# 2-oxoglutarate synthase subunit korA (BT_2836), Bacteroides thetaiotaomicron

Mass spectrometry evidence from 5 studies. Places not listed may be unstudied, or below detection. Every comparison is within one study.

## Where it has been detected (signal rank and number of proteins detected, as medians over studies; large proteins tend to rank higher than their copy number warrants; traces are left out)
cultured cells (Bacteroides thetaiotaomicron with Agathobacter rectalis)	rank 300 of 2000 (1 study)
cultured cells	rank 320 of 1900 (4 studies, 230 to 460)

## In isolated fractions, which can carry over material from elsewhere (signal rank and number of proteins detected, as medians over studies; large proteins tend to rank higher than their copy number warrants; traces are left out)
cultured cells, membranes	rank 900 of 3200 (1 study)

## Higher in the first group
whole cells of Bacteroides thetaiotaomicron VPI-5482 | rokA (glucokinase) deletion vs wild type | 1.5-fold (n=5)